gatB Aspartyl/glutamyl-tRNA(Asn/Gln) amidotransferase subunit B, Helicobacter pylori

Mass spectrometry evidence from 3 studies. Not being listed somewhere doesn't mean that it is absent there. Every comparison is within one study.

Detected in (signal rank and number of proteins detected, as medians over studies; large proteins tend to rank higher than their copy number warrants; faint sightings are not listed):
* cultured cells: no. 280 of 1100 (3 studies, 190 to 610)

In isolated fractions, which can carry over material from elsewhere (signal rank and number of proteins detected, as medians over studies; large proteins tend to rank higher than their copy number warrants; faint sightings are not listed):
* cultured cells, shaving supernatant: no. 120 of 800 (1 study)

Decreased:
* trypsin shaving vs no trypsin, 10 min, unfixed cells — shaving supernatant of live Helicobacter pylori strain J99 cells — 1.6x (n=4)
* trypsin shaving vs no trypsin, 20 min, unfixed cells — shaving supernatant of live Helicobacter pylori strain J99 cells — 1.6x (n=4)